== Rattus norvegicus Paip1 – Polyadenylate-binding protein-interacting protein 1 ==

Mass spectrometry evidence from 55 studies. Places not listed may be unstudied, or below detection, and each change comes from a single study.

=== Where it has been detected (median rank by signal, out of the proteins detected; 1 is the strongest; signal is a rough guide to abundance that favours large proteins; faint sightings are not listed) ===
* spinal cord — #1000 of 6700 (2 studies, 920 to 1200)
* testis — #990 of 4400 (2 studies, 940 to 1000)
* primitive heart tube — #1300 of 7100 (1 study)
* heart primordium — #1500 of 7200 (1 study)
* medial prefrontal cortex — #1300 of 4500 (1 study)
* oligodendrocyte precursor cells — #1200 of 3400 (1 study)
* INS-1E cells — #1600 of 6300 (2 studies, 1500 to 1700)
* lung — #1800 of 7600 (2 studies)
* PC12 cells — #1300 of 3700 (2 studies, 1200 to 1400)
* submandibular gland — #1500 of 4700 (1 study)
* trigeminal ganglion — #1600 of 4800 (1 study)
* cerebellar white matter — #1700 of 4900 (1 study)
* cortical neurons — #1700 of 4700 (1 study)
* cultured neuronal cells — #2000 of 6300 (1 study)
* astrocytes — #1600 of 3700 (1 study)
* cerebellum molecular layer — #1900 of 5100 (1 study)
* hippocampus — #1900 of 4800 (7 studies, 1000 to 2700)
* skeletal muscle — #1700 of 3400 (1 study)
* nucleus accumbens — #2400 of 5900 (2 studies, 2100 to 2600)
* cardiomyocytes — #2000 of 4000 (3 studies, 1400 to 2500)
* medial amygdala — #2100 of 4500 (1 study)
* frontal cortex — #2400 of 5800 (2 studies, 2100 to 2800)
* heart left ventricle — #1900 of 3300 (4 studies, 1700 to 2300)
* brain — #1900 of 3300 (3 studies, 1700 to 3000)
* neurointermediate lobe of pituitary — #2800 of 7400 (2 studies, 2600 to 3000)
* right ventricle — #2500 of 5300 (1 study)
* left ventricle — #2600 of 5400 (1 study)
* liver — #2700 of 5900 (2 studies, 2400 to 3000)
* right atrium — #2700 of 5700 (1 study)
* thymus — #2300 of 3800 (1 study)
* kidney — #3100 of 7300 (3 studies, 1800 to 3200)
* left atrium — #2800 of 5600 (1 study)
* neocortex — #2100 of 3300 (1 study)
* heart — #2600 of 4600 (5 studies, 1600 to 3500)
* bone marrow mesenchymal stromal cells — #3200 of 7300 (1 study)
* spermatocytes — #2600 of 4300 (1 study)
* spermatids — #2600 of 4200 (1 study)
* NR8383 cells — #3200 of 6000 (1 study)
* glomerulus — #3200 of 6200 (1 study)
* atrial cardiomyocytes — #2800 of 4400 (1 study)
* INS-1 cells — #3400 of 5000 (1 study)
* kidney tubules — #3700 of 5900 (1 study)

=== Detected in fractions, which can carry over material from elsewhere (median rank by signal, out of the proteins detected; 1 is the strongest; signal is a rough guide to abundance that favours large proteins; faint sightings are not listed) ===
* INS-1E cells, cytoplasm — #770 of 6800 (1 study)
* liver, microsomes — #1100 of 5400 (1 study)
* INS-1E cells, nucleus — #2400 of 9300 (1 study)

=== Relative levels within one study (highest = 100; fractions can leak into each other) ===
* testis 100, kidney 51, lung 48, skeletal muscle 45
* fractions of INS-1E cells: cytoplasm 100, whole 33, nucleus 14, membranes 9

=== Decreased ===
* angiotumoroid (tumor cells plus microvascular fragments) vs tumor cell spheroid [angiotumoroids of primary rat breast tumor cells co-cultured with adipose-derived microvascular fragments in low-attachment culture vs spheroids of primary rat breast tumor cells grown in low-attachment culture]: 1.5× (n=4)
* morphine (10 mg/kg daily, 10 days) vs saline control [liver microsomal fraction of adult male Wistar rats]: 1.9× (n=3)

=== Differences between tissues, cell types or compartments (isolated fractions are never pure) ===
* cytoplasm vs total lysate [Rattus norvegicus INS-1E cells]: 2.2× higher (n=3)
* membrane fraction vs total lysate [Rattus norvegicus INS-1E cells]: 4.6× lower (n=3)
* nucleus vs total lysate [Rattus norvegicus INS-1E cells]: 2.1× lower (n=3)
* testis vs kidney [Rattus norvegicus]: 2× higher (n=4)